## E3 ubiquitin-protein ligase RNF217 (Rnf217) in Mus musculus [D3YYI7]

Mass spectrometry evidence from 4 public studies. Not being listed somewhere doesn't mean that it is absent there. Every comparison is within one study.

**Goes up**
• 6-AN/Cys@ZIF-8 (24 h) vs untreated [mouse Hepa1-6 hepatoma cells]: 1.6x (n=4)

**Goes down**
• 200 nM halofuginone (5 h) vs untreated, in eIF2α S/S cells [mouse embryonic fibroblasts with wild-type eIF2α (S/S)]: 1.9x (n=2)

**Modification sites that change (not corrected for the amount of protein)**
• S27 phosphorylation (D3YYI7): chronic insulin vs untreated, both insulin-stimulated [mouse 3T3-L1 adipocytes differentiated in culture]: 5.7x higher (n=4)
• S27 phosphorylation (D3YYI7): day 3 vs day 1 after plating, Erk1 R84H [mouse NIH3T3 cell clones stably expressing human Erk1]: 2.4x lower (n=3)